Danio rerio acsl6, Acyl-CoA synthetase long chain family member 2

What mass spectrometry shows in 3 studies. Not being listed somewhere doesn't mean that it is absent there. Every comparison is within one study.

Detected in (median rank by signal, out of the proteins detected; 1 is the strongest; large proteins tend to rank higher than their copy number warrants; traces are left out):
- larval trunk: #2400 of 6800 (1 study)
- embryo: #4000 of 7700 (1 study)

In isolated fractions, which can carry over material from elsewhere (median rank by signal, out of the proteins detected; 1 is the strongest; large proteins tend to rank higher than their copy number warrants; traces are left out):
- retina photoreceptors, outer segments: #150 of 1000 (1 study)